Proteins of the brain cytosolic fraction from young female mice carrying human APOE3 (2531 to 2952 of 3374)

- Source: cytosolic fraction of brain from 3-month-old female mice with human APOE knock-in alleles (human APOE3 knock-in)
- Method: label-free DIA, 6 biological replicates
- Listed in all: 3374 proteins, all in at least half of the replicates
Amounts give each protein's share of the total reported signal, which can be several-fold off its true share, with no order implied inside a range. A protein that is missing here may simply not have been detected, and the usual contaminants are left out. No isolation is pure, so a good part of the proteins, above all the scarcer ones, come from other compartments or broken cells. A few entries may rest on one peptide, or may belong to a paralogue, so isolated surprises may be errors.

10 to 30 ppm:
symbol,name,usual location
Abhd4,(Lyso)-N-acylphosphatidylethanolamine lipase,
Ablim1,Actin-binding LIM protein 1,cytoplasm and cytoskeleton
Ablim2,Actin-binding LIM protein 2,cytoplasm
Acsl3,Fatty acid CoA ligase Acsl3,mitochondrion and peroxisome
Acsl5,Long-chain-fatty-acid--CoA ligase 5,mitochondrion and endoplasmic reticulum
Adap2,Arf-GAP with dual PH domain-containing protein 2,cytoplasm and cell membrane
Adgrl1,Adhesion G protein-coupled receptor L1,cell membrane and cell projection
Adgrl3,Adhesion G protein-coupled receptor L3,cell membrane and postsynaptic cell membrane
Adhfe1,"Hydroxyacid-oxoacid transhydrogenase, mitochondrial",mitochondrion
Aftph,Aftiphilin,cytoplasm and perinuclear region
Agap1,"Arf-GAP with GTPase, ANK repeat and PH domain-containing protein 1",cytoplasm
Ahi1,Jouberin,cytoplasm and cytoskeleton
Akap10,"A-kinase anchor protein 10, mitochondrial",mitochondrion and membrane
Aldh16a1,Aldehyde dehydrogenase family 16 member A1,
Amer2,APC membrane recruitment protein 2,cell membrane
Ankh,Mineralization regulator ANKH,cell membrane
Ankrd13a,Ankyrin repeat domain-containing protein 13A,cell membrane and late endosome
Ankrd17,Ankyrin repeat domain-containing protein 17,cytoplasm and nucleus
Ap1s2,AP-1 complex subunit sigma-2,Golgi and cytoplasmic vesicle membrane
Ap3b1,AP-3 complex subunit beta-1,cytoplasmic vesicle and clathrin-coated vesicle membrane
Ap3m1,AP-3 complex subunit mu-1,Golgi and cytoplasmic vesicle membrane
Apba2,Amyloid-beta A4 precursor protein-binding family A member 2,
Aplp2,Amyloid beta precursor like protein 2,cell membrane and nucleus
Apoa4,Apolipoprotein A-IV,secreted
Araf,Serine/threonine-protein kinase A-Raf,
Arfgap2,ADP-ribosylation factor GTPase-activating protein 2,cytoplasm and Golgi
Arfgap3,ADP-ribosylation factor GTPase-activating protein 3,cytoplasm and Golgi
Arhgap23,Rho GTPase-activating protein 23,
Arhgap27,Rho GTPase-activating protein 27,cytoplasm and membrane
Arhgap35,Rho GTPase-activating protein 35,cytoplasm and cytoskeleton
Arhgap5,Rho GTPase-activating protein 5,cytoplasm and cell membrane
Arhgef12,Rho guanine nucleotide exchange factor 12,cytoplasm and membrane
Arl6,ADP-ribosylation factor-like protein 6,cell projection and cilium membrane
Arl8b,ADP-ribosylation factor-like protein 8B,late endosome membrane and lysosome
Armh3,Armadillo-like helical domain-containing protein 3,Golgi and cytoplasm
Arrb2,Beta-arrestin-2,cytoplasm and nucleus
Atg2b,Autophagy-related protein 2 homolog B,preautophagosomal structure membrane and lipid droplet
Atg5,Autophagy protein 5,cytoplasm and preautophagosomal structure membrane
Bad,Bcl2-associated agonist of cell death,mitochondrion and cytoplasm
Bbs1,BBSome complex member BBS1,cell projection and cilium membrane
Bcar1,Breast cancer anti-estrogen resistance protein 1,cell junction and focal adhesion
Bltp3b,Bridge-like lipid transfer protein family member 3B,cytoplasm and cytosol
Bola2,BolA-like protein 2,cytoplasm and nucleus
Btbd17,BTB/POZ domain-containing protein 17,secreted
Cab39l,Calcium-binding protein 39-like,
Cacnb3,Voltage-dependent L-type calcium channel subunit beta-3,cytoplasm
Cacul1,CDK2-associated and cullin domain-containing protein 1,
Cadm2,Cell adhesion molecule 2,cell membrane and synapse
Camsap1,Calmodulin-regulated spectrin-associated protein 1,cytoplasm and cytoskeleton
Cars2,"Probable cysteine--tRNA ligase, mitochondrial",mitochondrion
Cavin1,Caveolae-associated protein 1,membrane and caveola
Ccdc136,Coiled-coil domain-containing protein 136,cytoplasmic vesicle and secretory vesicle
Ccdc177,Coiled-coil domain-containing protein 177,
Ccdc25,Coiled-coil domain-containing protein 25,cell membrane and endomembrane system
Ccdc43,Coiled-coil domain-containing protein 43,
Ccdc9,Coiled-coil domain-containing protein 9,
Ccdc91,Coiled-coil domain-containing protein 91,membrane and Golgi
Ccdc92,Coiled-coil domain-containing protein 92,cytoplasm and cytoskeleton
Ccdc93,Coiled-coil domain-containing protein 93,early endosome
Ccny,Cyclin-Y,cell membrane
Ccz1,Vacuolar fusion protein CCZ1 homolog,lysosome
Cdh2,Cadherin-2,cell membrane and sarcolemma
Cdk5r2,Cyclin-dependent kinase 5 activator 2,cell membrane
Celf1,CUGBP Elav-like family member 1,nucleus and cytoplasm
Cenpv,Centromere protein V,chromosome and centromere
Cep350,Centrosome-associated protein 350,cytoplasm and cytoskeleton
Cetn2,Centrin-2,cytoplasm and cytoskeleton
Chmp6,Charged multivesicular body protein 6,endomembrane system and endosome membrane
Chn1,N-chimaerin,
Clasp1,CLIP-associating protein 1,cytoplasm and cytoskeleton
Clec4g,C-type lectin domain family 4 member G,cell membrane
Cnksr2,Connector enhancer of kinase suppressor of ras 2,cytoplasm and membrane
Cntnap1,Contactin-associated protein 1,membrane and cell junction
Coq8a,"Atypical kinase COQ8A, mitochondrial",mitochondrion
Coro2a,Coronin-2A,
Cpeb3,Cytoplasmic polyadenylation element-binding protein 3,cytoplasm and nucleus
Cpsf7,Cleavage and polyadenylation specificity factor subunit 7,nucleus and cytoplasm
Cracd,Capping protein-inhibiting regulator of actin dynamics,cytoplasm and cytosol
Ctnna1,Catenin alpha-1,cytoplasm and cytoskeleton
Ctps2,CTP synthase 2,
Ctsa,Lysosomal protective protein,lysosome
Ctsz,Cathepsin Z,lysosome
Ctu2,Cytoplasmic tRNA 2-thiolation protein 2,cytoplasm
Cutc,Copper homeostasis protein cutC homolog,cytoplasm and nucleus
Cyld,Ubiquitin carboxyl-terminal hydrolase CYLD,cytoplasm and perinuclear region
Cyp2a5,Cytochrome P450 2A5,endoplasmic reticulum and microsome membrane
Cyth4,Cytohesin-4,cell membrane
Dag1,Dystroglycan 1,secreted and extracellular space
Dcaf11,DDB1- and CUL4-associated factor 11,
Dcaf7,DDB1- and CUL4-associated factor 7,cytoplasm and nucleus
Ddhd1,Phospholipase DDHD1,cytoplasm
Ddhd2,Triacylglycerol hydrolase DDHD2,cytoplasm and cytosol
Ddx39a,ATP-dependent RNA helicase DDX39A,nucleus and cytoplasm
Ddx46,Probable ATP-dependent RNA helicase DDX46,nucleus and cajal body
Dennd1a,DENN domain-containing protein 1A,cytoplasmic vesicle and clathrin-coated vesicle membrane
Dgkg,Diacylglycerol kinase gamma,membrane and cytoplasm
Dgkh,Diacylglycerol kinase eta,cytoplasm and cell membrane
Dhps,Deoxyhypusine synthase,
Dhx9,ATP-dependent RNA helicase A,nucleus and nucleoplasm
Dnaja4,DnaJ homolog subfamily A member 4,membrane
Dnajb4,DnaJ homolog subfamily B member 4,cytoplasm and cell membrane
Dnal1,Dynein axonemal light chain 1,cytoplasm and cytoskeleton
Dock7,Dedicator of cytokinesis protein 7,cell projection and axon
Dph7,Diphthine methyltransferase,
Drap1,Dr1-associated corepressor,nucleus
Dtx3,Probable E3 ubiquitin-protein ligase DTX3,cytoplasm
Dym,Dymeclin,cytoplasm and Golgi
Edc4,Enhancer of mRNA-decapping protein 4,cytoplasm and p-body
Edf1,Endothelial differentiation-related factor 1,cytoplasm and nucleus
Eef1akmt2,EEF1A lysine methyltransferase 2,cytoplasm and nucleus
Eif2b1,Translation initiation factor eIF2B subunit alpha,cytoplasm and cytosol
Elac2,Zinc phosphodiesterase ELAC protein 2,mitochondrion and nucleus
Elp3,Elongator complex protein 3,cytoplasm and nucleus
Epb41,Protein 4.1,nucleus and cytoplasm
Ergic1,Endoplasmic reticulum-Golgi intermediate compartment protein 1,endoplasmic reticulum and Golgi
Exoc2,Exocyst complex component 2,midbody and midbody ring
Exoc5,Exocyst complex component 5,cytoplasm and midbody
F13a1,Coagulation factor XIII A chain,cytoplasm and secreted
Fam107b,Protein FAM107B,
Fam120c,Constitutive coactivator of PPAR-gamma-like protein 2,
Fam234b,Protein FAM234B,membrane and Golgi
Fdx1,"Adrenodoxin, mitochondrial",mitochondrion
Fdx2,"Ferredoxin-2, mitochondrial",mitochondrion
Fgg,Fibrinogen gamma chain,secreted
Fhip1b,FHF complex subunit HOOK-interacting protein 1B,
Fhit,Bis(5'-adenosyl)-triphosphatase,cytoplasm and nucleus
Fkbp5,Peptidyl-prolyl cis-trans isomerase FKBP5,cytoplasm and nucleus
Flnb,Filamin-B,cytoplasm and cell cortex
Fmnl1,Formin-like protein 1,cytoplasm and cell membrane
Frmd4a,FERM domain-containing protein 4A,cytoplasm and cytoskeleton
Fxyd1,Phospholemman,cell membrane and sarcolemma
Gabra1,Gamma-aminobutyric acid receptor subunit alpha-1,postsynaptic cell membrane and cell membrane
Gatad2b,Transcriptional repressor p66-beta,nucleus and chromosome
Gatm,"Glycine amidinotransferase, mitochondrial",mitochondrion
Gba2,Non-lysosomal glucosylceramidase,endoplasmic reticulum and Golgi
Gbf1,Golgi-specific brefeldin A-resistance guanine nucleotide exchange factor 1,Golgi and endoplasmic reticulum
Gcat,"2-amino-3-ketobutyrate coenzyme A ligase, mitochondrial",mitochondrion and nucleus
Ggact,Gamma-glutamylaminecyclotransferase,
Glb1,Beta-galactosidase,lysosome
Gldc,"Glycine dehydrogenase (decarboxylating), mitochondrial",mitochondrion
Golga2,Golgin subfamily A member 2,Golgi and endoplasmic reticulum
Golga3,Golgin subfamily A member 3,cytoplasm and Golgi
Golga4,Golgin subfamily A member 4,cytoplasm and Golgi
Golt1b,Vesicle transport protein GOT1B,Golgi
Gpc1,Glypican-1,cell membrane and endosome
Gria1,Glutamate receptor 1,cell membrane and endoplasmic reticulum
Gstm2,Glutathione S-transferase Mu 2,cytoplasm
Gstt1,Glutathione S-transferase theta-1,cytoplasm and nucleus
Gtf2f1,General transcription factor IIF subunit 1,nucleus
H2az1,Histone H2A.Z,nucleus and chromosome
Hcn1,Potassium/sodium hyperpolarization-activated cyclic nucleotide-gated channel 1,cell membrane
Hecw2,E3 ubiquitin-protein ligase HECW2,cytoplasm and cytoskeleton
Herc4,Probable E3 ubiquitin-protein ligase HERC4,cytoplasm and cytosol
Hexa,Beta-hexosaminidase subunit alpha,lysosome
Hlcs,Biotin--protein ligase,cytoplasm and mitochondrion
Hs1bp3,HCLS1-binding protein 3,
Ica1,Islet cell autoantigen 1,cytoplasm and cytosol
Ift22,Intraflagellar transport protein 22 homolog,cell projection and cilium
Ighg1,"Ig gamma-1 chain C region, membrane-bound form",cell membrane
Ilk,Scaffold protein ILK,cell junction and focal adhesion
Iqsec3,IQ motif and SEC7 domain-containing protein 3,cytoplasm and postsynaptic density
Iscu,Iron-sulfur cluster assembly enzyme ISCU,mitochondrion
Kazn,Kazrin,cell junction and nucleus
Kcnab1,Voltage-gated potassium channel subunit beta-1,cytoplasm and membrane
Kif5a,Kinesin heavy chain isoform 5A,cytoplasm and perinuclear region
Kndc1,Kinase non-catalytic C-lobe domain-containing protein 1,cell projection and dendrite
Krt8,"Keratin, type II cytoskeletal 8",cytoplasm and nucleus
Lamp2,Lysosome-associated membrane glycoprotein 2,lysosome and endosome membrane
Lamp5,Lysosome-associated membrane glycoprotein 5,cytoplasmic vesicle membrane and cell membrane
Lancl3,LanC-like protein 3,
Lgmn,Legumain,lysosome
Lman1,Protein ERGIC-53,endoplasmic reticulum and Golgi
Lmcd1,LIM and cysteine-rich domains protein 1,cytoplasm and nucleus
Lpp,Lipoma-preferred partner homolog,nucleus and cytoplasm
Lrrc40,Leucine-rich repeat-containing protein 40,
Lrsam1,E3 ubiquitin-protein ligase LRSAM1,cytoplasm
Lsm12,Protein LSM12,cytoplasm
Lsm2,U6 snRNA-associated Sm-like protein LSm2,nucleus
Lsm6,U6 snRNA-associated Sm-like protein LSm6,cytoplasm and nucleus
Luc7l2,Putative RNA-binding protein Luc7-like 2,nucleus and nucleoplasm
Lysmd1,LysM and putative peptidoglycan-binding domain-containing protein 1,
Maea,E3 ubiquitin-protein transferase MAEA,cytoplasm and nucleus
Maoa,Amine oxidase [flavin-containing] A,mitochondrion
Maob,Amine oxidase [flavin-containing] B,mitochondrion
Map4k2,Mitogen-activated protein kinase kinase kinase kinase 2,cytoplasm and basolateral cell membrane
Mb,Myoglobin,cytoplasm and sarcoplasm
Mecr,"Enoyl-[acyl-carrier-protein] reductase, mitochondrial",mitochondrion
Mef2d,Myocyte-specific enhancer factor 2D,nucleus
Mindy2,Ubiquitin carboxyl-terminal hydrolase MINDY-2,
Mms19,MMS19 nucleotide excision repair protein homolog,nucleus and cytoplasm
Mras,Ras-related protein M-Ras,cell membrane
Mrps15,Small ribosomal subunit protein uS15m,mitochondrion
Mta2,Metastasis-associated protein MTA2,nucleus
Mtdh,Protein LYRIC,endoplasmic reticulum and nucleus
Mtmr7,Phosphatidylinositol-3-phosphate phosphatase MTMR7,cytoplasm and endomembrane system
Mtmr9,Myotubularin-related protein 9,cytoplasm and cell projection
Mtnd4,NADH-ubiquinone oxidoreductase chain 4,mitochondrion
Mtr,Methionine synthase,cytoplasm
Mtrex,Exosome RNA helicase MTR4,nucleus and nucleoplasm
Naa50,N-alpha-acetyltransferase 50,cytoplasm and nucleus
Nacad,NAC-alpha domain-containing protein 1,cytoplasm and nucleus
Naprt,Nicotinate phosphoribosyltransferase,cytoplasm and cytosol
Ncln,BOS complex subunit NCLN,endoplasmic reticulum
Ndufa12,NADH dehydrogenase [ubiquinone] 1 alpha subcomplex subunit 12,mitochondrion
Ndufaf2,NADH dehydrogenase [ubiquinone] 1 alpha subcomplex assembly factor 2,mitochondrion
Ndufs7,"NADH dehydrogenase [ubiquinone] iron-sulfur protein 7, mitochondrial",mitochondrion
Nenf,Neudesin,secreted and extracellular space
Nomo1,BOS complex subunit NOMO1,endoplasmic reticulum
Npepl1,Probable aminopeptidase NPEPL1,
Nrbp2,Nuclear receptor-binding protein 2,cytoplasm
Nsun2,RNA cytosine C(5)-methyltransferase NSUN2,nucleus and nucleolus
Nucb2,Nucleobindin-2,cytoplasm and perikaryon
Nudcd2,NudC domain-containing protein 2,chromosome and centromere
Nudt14,Uridine diphosphate glucose pyrophosphatase NUDT14,cytoplasm
Nufip2,FMR1-interacting protein NUFIP2,nucleus and cytoplasm
Nup54,Nuclear pore complex protein Nup54,nucleus and nuclear pore complex
Nxn,Nucleoredoxin,cytoplasm and cytosol
Ocrl,Inositol polyphosphate 5-phosphatase OCRL,cytoplasmic vesicle and phagosome membrane
Ogfrl1,Opioid growth factor receptor-like protein 1,
Opalin,Opalin,cell membrane
Otud4,OTU domain-containing protein 4,cytoplasm and nucleus
Pank2,"Pantothenate kinase 2, mitochondrial",cytoplasm and cytosol
Parva,Alpha-parvin,cell junction and focal adhesion
Pbx1,Pre-B-cell leukemia transcription factor 1,nucleus
Pcsk2,Neuroendocrine convertase 2,cytoplasmic vesicle and secretory vesicle
Pcyox1l,Prenylcysteine oxidase 1-like,secreted
Pde1c,"Dual specificity calcium/calmodulin-dependent 3',5'-cyclic nucleotide phosphodiesterase 1C",lysosome
Pdpr,"Pyruvate dehydrogenase phosphatase regulatory subunit, mitochondrial",mitochondrion
Penk,Proenkephalin-A,cytoplasmic vesicle and secretory vesicle
Phaf1,Phagosome assembly factor 1,cytoplasm and preautophagosomal structure
Pik3r1,Phosphatidylinositol 3-kinase regulatory subunit alpha,
Pik3r4,Phosphoinositide 3-kinase regulatory subunit 4,late endosome and cytoplasmic vesicle
Pitpnm2,Membrane-associated phosphatidylinositol transfer protein 2,endomembrane system and cytoplasm
Pja2,E3 ubiquitin-protein ligase Praja-2,cytoplasm and cell membrane
Plekho2,Pleckstrin homology domain-containing family O member 2,
Polr2a,DNA-directed RNA polymerase II subunit RPB1,nucleus and cytoplasm
Ppp1r13b,Apoptosis-stimulating of p53 protein 1,cytoplasm and nucleus
Ppp4r2,Serine/threonine-protein phosphatase 4 regulatory subunit 2,cytoplasm and cytoskeleton
Ppp4r3a,Serine/threonine-protein phosphatase 4 regulatory subunit 3A,cytoplasm and cytoskeleton
Ppp6r1,Serine/threonine-protein phosphatase 6 regulatory subunit 1,cytoplasm
Prdx4,Peroxiredoxin-4,cytoplasm and endoplasmic reticulum
Prkaa2,5'-AMP-activated protein kinase catalytic subunit alpha-2,cytoplasm and nucleus
Prmt8,Protein arginine N-methyltransferase 8,cell membrane
Prpf31,U4/U6 small nuclear ribonucleoprotein Prp31,nucleus and cajal body
Prrc1,Protein PRRC1,Golgi and cytoplasm
Prrc2b,Protein PRRC2B,
Prrt3,Proline-rich transmembrane protein 3,membrane
Prune2,Protein prune homolog 2,cytoplasm
Prx,Periaxin,cell membrane and cell junction
Psip1,PC4 and SFRS1-interacting protein,nucleus
Pten,"Phosphatidylinositol 3,4,5-trisphosphate 3-phosphatase and dual-specificity protein phosphatase PTEN",cytoplasm and nucleus
Ptp4a2,Protein tyrosine phosphatase type IVA 2,cell membrane and early endosome
Ptprn,Receptor-type tyrosine-protein phosphatase-like N,membrane and cytoplasmic vesicle
Ptprn2,Receptor-type tyrosine-protein phosphatase N2,cytoplasmic vesicle and secretory vesicle membrane
Pxn,Paxillin,cytoplasm and cytoskeleton
Pycard,Apoptosis-associated speck-like protein containing a CARD,cytoplasm and inflammasome
Qrsl1,"Glutamyl-tRNA(Gln) amidotransferase subunit A, mitochondrial",mitochondrion
Rab23,Ras-related protein Rab-23,cell membrane and cytoplasm
Rab33a,Ras-related protein Rab-33A,cell membrane
Rab35,Ras-related protein Rab-35,cell membrane and membrane
Ralbp1,RalA-binding protein 1,cell membrane and cytoplasm
Ralgapa1,Ral GTPase-activating protein subunit alpha-1,cytoplasm and nucleus
Ralgapb,Ral GTPase-activating protein subunit beta,
Ranbp6,Ran-binding protein 6,cytoplasm and nucleus
Rap1b,Ras-related protein Rap-1b,cell membrane and cytoplasm
Rbfox3,RNA binding protein fox-1 homolog 3,nucleus and cytoplasm
Rbm39,RNA-binding protein 39,nucleus
Rbm8a,RNA-binding protein 8A,nucleus and cytoplasm
Reep1,Receptor expression-enhancing protein 1,membrane and mitochondrion
Reps1,RalBP1-associated Eps domain-containing protein 1,membrane and clathrin-coated pit
Retreg3,Reticulophagy regulator 3,endoplasmic reticulum
Rftn2,Raftlin-2,cell membrane
Rilpl1,RILP-like protein 1,cytoplasm and cytosol
Rin1,Ras and Rab interactor 1,cytoplasm and membrane
Ripor1,Rho family-interacting cell polarization regulator 1,cytoplasm and Golgi
Rnf123,E3 ubiquitin-protein ligase RNF123,cytoplasm
Rpap1,RNA polymerase II-associated protein 1,nucleus
Rpap3,RNA polymerase II-associated protein 3,
Rpl28,Large ribosomal subunit protein eL28,cytoplasm
Rpl3l,Large ribosomal subunit protein uL3-like,
Rprd1b,Regulation of nuclear pre-mRNA domain-containing protein 1B,nucleus
Rps6ka1,Ribosomal protein S6 kinase alpha-1,nucleus and cytoplasm
Rps6ka3,Ribosomal protein S6 kinase alpha-3,nucleus and cytoplasm
Rras2,Ras-related protein R-Ras2,cell membrane and Golgi
Rwdd4,RWD domain-containing protein 4,
Sacs,Sacsin,cytoplasm
Safb,Scaffold attachment factor B1,nucleus
Scfd1,Sec1 family domain-containing protein 1,cytoplasm and endoplasmic reticulum
Scn2a,Sodium channel protein type 2 subunit alpha,cell membrane
Scpep1,Retinoid-inducible serine carboxypeptidase,secreted
Sdc3,Syndecan-3,cell membrane
Sec24a,Protein transport protein Sec24A,cytoplasmic vesicle and copii-coated vesicle membrane
Serpinh1,Serpin H1,endoplasmic reticulum
Sez6l2,Seizure 6-like protein 2,cell membrane and endoplasmic reticulum
Sf3a1,Splicing factor 3A subunit 1,nucleus
Sf3b4,Splicing factor 3B subunit 4,nucleus
Sf3b5,Splicing factor 3B subunit 5,nucleus
Sfr1,Swi5-dependent recombination DNA repair protein 1 homolog,nucleus
Sfxn5,Sideroflexin-5,mitochondrion
Shfl,Shiftless antiviral inhibitor of ribosomal frameshifting protein homolog,cytoplasm and nucleus
Shmt2,"Serine hydroxymethyltransferase, mitochondrial",mitochondrion and cytoplasm
Slc25a22,Mitochondrial glutamate carrier 1,mitochondrion
Slc2a13,Proton myo-inositol cotransporter,cell membrane
Smad2,Mothers against decapentaplegic homolog 2,cytoplasm and nucleus
Smarce1,SWI/SNF-related matrix-associated actin-dependent regulator of chromatin subfamily E member 1,nucleus
Smcr8,Guanine nucleotide exchange protein SMCR8,cytoplasm and nucleus
Snrpf,Small nuclear ribonucleoprotein F,cytoplasm and cytosol
Snrpg,Small nuclear ribonucleoprotein G,cytoplasm and cytosol
Snx15,Sorting nexin-15,cytoplasm and membrane
Snx16,Sorting nexin-16,early endosome membrane and late endosome membrane
Sorbs1,Sorbin and SH3 domain-containing protein 1,cell junction and adherens junction
Sos1,Son of sevenless homolog 1,
Spata2l,Spermatogenesis-associated protein 2-like protein,
Spon1,Spondin-1,secreted and extracellular space
Sqstm1,Sequestosome-1,cytoplasmic vesicle and autophagosome
Srsf10,Serine/arginine-rich splicing factor 10,nucleus
Ssbp1,"Single-stranded DNA-binding protein, mitochondrial",mitochondrion
Ssbp3,Single-stranded DNA-binding protein 3,nucleus
Ssu72,RNA polymerase II subunit A C-terminal domain phosphatase SSU72,nucleus and cytoplasm
Stat3,Signal transducer and activator of transcription 3,cytoplasm and nucleus
Stk38l,Serine/threonine-protein kinase 38-like,cytoplasm and cytoskeleton
Stom,Stomatin,cell membrane and cytoplasm
Strada,STE20-related kinase adapter protein alpha,nucleus and cytoplasm
Sycp2,Synaptonemal complex protein 2,nucleus and chromosome
Tacc1,Transforming acidic coiled-coil-containing protein 1,cytoplasm and nucleus
Tbc1d10b,TBC1 domain family member 10B,cytoplasm
Tbca,Tubulin-specific chaperone A,cytoplasm and cytoskeleton
Tenm1,Teneurin-1,cell membrane and cytoplasm
Tgm2,Protein-glutamine gamma-glutamyltransferase 2,cytoplasm and cytosol
Thnsl2,Threonine synthase-like 2,
Thrap3,Thyroid hormone receptor-associated protein 3,nucleus and nucleoplasm
Tmcc2,Transmembrane and coiled-coil domains protein 2,endoplasmic reticulum
Tmed2,Transmembrane emp24 domain-containing protein 2,cytoplasmic vesicle membrane and cytoplasmic vesicle
Tmem263,Transmembrane protein 263,membrane
Tmpo,"Lamina-associated polypeptide 2, isoforms beta/delta/epsilon/gamma",nucleus and chromosome
Tnfaip8,Tumor necrosis factor alpha-induced protein 8,cytoplasm
Tnpo1,Transportin-1,cytoplasm and nucleus
Tns1,Tensin-1,cell surface and cell junction
Tns3,Tensin-3,cell junction and focal adhesion
Tomm70,Mitochondrial import receptor subunit TOM70,mitochondrion
Tph2,Tryptophan 5-hydroxylase 2,
Tprkb,EKC/KEOPS complex subunit Tprkb,cytoplasm and cytosol
Tra2b,Transformer-2 protein homolog beta,nucleus
Tsc22d1,TSC22 domain family protein 1,cytoplasm and nucleus
Tstd3,Thiosulfate sulfurtransferase/rhodanese-like domain-containing protein 3,
Ttc38,Tetratricopeptide repeat protein 38,
Tubg1,Tubulin gamma-1 chain,cytoplasm and cytoskeleton
Tubgcp3,Gamma-tubulin complex component 3,cytoplasm and cytoskeleton
U2af1,Splicing factor U2AF 35 kDa subunit,nucleus
Ube2f,NEDD8-conjugating enzyme UBE2F,
Ube3c,Ubiquitin-protein ligase E3C,
Ubr3,E3 ubiquitin-protein ligase UBR3,membrane
Uckl1,Uridine-cytidine kinase-like 1,cytoplasm and nucleus
Usp19,Ubiquitin carboxyl-terminal hydrolase 19,endoplasmic reticulum
Usp24,Ubiquitin carboxyl-terminal hydrolase 24,
Usp4,Ubiquitin carboxyl-terminal hydrolase 4,cytoplasm and nucleus
Vamp4,Vesicle-associated membrane protein 4,Golgi
Vasp,Vasodilator-stimulated phosphoprotein,cytoplasm and cytoskeleton
Vipas39,Spermatogenesis-defective protein 39 homolog,cytoplasm and cytoplasmic vesicle
Vkorc1l1,Vitamin K epoxide reductase complex subunit 1-like protein 1,endoplasmic reticulum
Vps33a,Vacuolar protein sorting-associated protein 33A,cytoplasmic vesicle and late endosome membrane
Vps33b,Vacuolar protein sorting-associated protein 33B,late endosome membrane and lysosome
Washc5,WASH complex subunit 5,cytoplasm and cytosol
Wdr45,WD repeat domain phosphoinositide-interacting protein 4,preautophagosomal structure and cytoplasm
Wdr45b,WD repeat domain phosphoinositide-interacting protein 3,preautophagosomal structure and lysosome
Wdr5,WD repeat-containing protein 5,nucleus
Wdr82,WD repeat-containing protein 82,nucleus and chromosome
Wrnip1,ATPase WRNIP1,nucleus and cytoplasm
Xpo5,Exportin-5,nucleus and cytoplasm
Xrn2,5'-3' exoribonuclease 2,nucleus and nucleolus
Ybx3,Y-box-binding protein 3,cytoplasm and nucleus
Yjefn3,YjeF N-terminal domain-containing protein 3,
Zbtb8os,Protein archease,
Zyg11b,Protein zyg-11 homolog B,
Zzef1,Zinc finger ZZ-type and EF-hand domain-containing protein 1,

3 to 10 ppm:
symbol,description,usual location
Abhd6,Monoacylglycerol lipase ABHD6,late endosome membrane and lysosome
Acot1,Acyl-coenzyme A thioesterase 1,cytoplasm and cytosol
Acox1,Peroxisomal acyl-coenzyme A oxidase 1,peroxisome
Adh1,Alcohol dehydrogenase 1,cytoplasm
Ahsa2,Activator of 90 kDa heat shock protein ATPase homolog 2,
Ankar,Ankyrin and armadillo repeat-containing protein,membrane
Ankrd63,Ankyrin repeat domain-containing protein 63,
Apbb1,Amyloid beta precursor protein binding family B member 1,cell membrane and cytoplasm
Arhgef9,Rho guanine nucleotide exchange factor 9,cytoplasm and postsynaptic density
Atf2,Cyclic AMP-dependent transcription factor ATF-2,nucleus and cytoplasm
Atp4a,Potassium-transporting ATPase alpha chain 1,apical cell membrane
Bcam,Basal cell adhesion molecule,cell membrane
Bcl9,B-cell CLL/lymphoma 9 protein,nucleus
Bsdc1,BSD domain-containing protein 1,
C9orf72,Guanine nucleotide exchange factor C9orf72 homolog,nucleus and cytoplasm
Celf4,CUGBP Elav-like family member 4,nucleus and cytoplasm
Chp1,Calcineurin B homologous protein 1,nucleus and cytoplasm
Dglucy,"D-glutamate cyclase, mitochondrial",mitochondrion
Dlgap2,Disks large-associated protein 2,cell membrane and postsynaptic density
Drg1,Developmentally-regulated GTP-binding protein 1,nucleus and cytoplasm
Emc2,ER membrane protein complex subunit 2,endoplasmic reticulum
Frrs1l,DOMON domain-containing protein FRRS1L,cell membrane and synapse
Hdhd5,Haloacid dehalogenase-like hydrolase domain-containing 5,
Hip1,Huntingtin-interacting protein 1,cytoplasm and nucleus
Itsn2,Intersectin-2,cytoplasm
Lamp1,Lysosome-associated membrane glycoprotein 1,lysosome and endosome membrane
Mrrf,"Ribosome-recycling factor, mitochondrial",mitochondrion
Ogfod1,Prolyl 3-hydroxylase OGFOD1,cytoplasm and nucleus
Phactr4,Phosphatase and actin regulator 4,cytoplasm and cell projection
Ppih,Peptidyl-prolyl cis-trans isomerase H,nucleus and cytoplasm
Prnp,Major prion protein,cell membrane and Golgi
Rims1,Regulating synaptic membrane exocytosis protein 1,cell membrane and synapse
Rnf170,E3 ubiquitin-protein ligase RNF170,endoplasmic reticulum
Rps6ka5,Ribosomal protein S6 kinase alpha-5,nucleus
Rrm2b,Ribonucleoside-diphosphate reductase subunit M2 B,cytoplasm and nucleus
Shank3,SH3 and multiple ankyrin repeat domains protein 3,cytoplasm and synapse
Slc12a7,Solute carrier family 12 member 7,cell membrane
Snx7,Sorting nexin-7,early endosome membrane
Ssh1,Protein phosphatase Slingshot homolog 1,cytoplasm and cytoskeleton
Tbl1xr1,F-box-like/WD repeat-containing protein TBL1XR1,nucleus
Tmsb10,Thymosin beta-10,cytoplasm and cytoskeleton
Trappc9,Trafficking protein particle complex subunit 9,Golgi and endoplasmic reticulum
Uvrag,UV radiation resistance-associated protein,late endosome and lysosome
Vps11,Vacuolar protein sorting-associated protein 11 homolog,late endosome membrane and lysosome
Wdr6,tRNA (34-2'-O)-methyltransferase regulator WDR6,cytoplasm
Xkr4,XK-related protein 4,cell membrane
Xpot,Exportin-T,nucleus and cytoplasm